Title: ACTB, Actin, cytoplasmic 1 in Canis lupus

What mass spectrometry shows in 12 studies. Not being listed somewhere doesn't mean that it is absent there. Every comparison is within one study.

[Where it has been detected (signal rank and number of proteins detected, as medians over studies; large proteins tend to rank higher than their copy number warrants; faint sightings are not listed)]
mammary gland stroma — no. 5 of 160 (1 study)
bone — no. 35 of 110 (1 study)
cerebrospinal fluid — no. 220 of 1000 (1 study)
blood plasma — no. 140 of 220 (1 study)
endothelial colony-forming cells — no. 2100 of 7200 (1 study)

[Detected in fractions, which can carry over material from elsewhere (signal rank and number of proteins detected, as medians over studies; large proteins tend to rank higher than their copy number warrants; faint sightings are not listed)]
dog uterine stromal cells, extracellular vesicles — no. 5 of 2200 (1 study)
adipose-derived mesenchymal stem cells, culture medium — no. 12 of 580 (2 studies, 11 to 13)
MDCK cells, extracellular vesicles — no. 14 of 780 (1 study)
cerebrospinal fluid, extracellular vesicles — no. 34 of 670 (2 studies, 19 to 50)
cerebrospinal fluid, SEC fraction 4 — no. 120 of 1100 (1 study)
cerebrospinal fluid, SEC fraction 5 — no. 190 of 1200 (1 study)
blood serum, depleted of abundant proteins — no. 110 of 370 (1 study)
cerebrospinal fluid, depleted of abundant proteins — no. 220 of 1100 (1 study)

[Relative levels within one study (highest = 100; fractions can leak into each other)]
fractions of cerebrospinal fluid: extracellular vesicles 100, SEC fraction 4 42, SEC fraction 5 14, whole 11, down to depleted of abundant proteins 11

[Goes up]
complicated babesiosis vs healthy [serum of domestic dogs]: 2.4× (n=14)
cancer-associated stroma vs matched normal stroma [laser-capture microdissected stroma of canine simple mammary carcinoma tissue]: 1.7× (n=14)

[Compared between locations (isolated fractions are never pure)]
SEC fraction 3 (EV-enriched) vs intact CSF [pooled cerebrospinal fluid from dogs]: 8.8× higher (n=3)
SEC fraction 3 vs SEC fraction 5 [pooled cerebrospinal fluid from dogs]: 6.2× higher (n=3)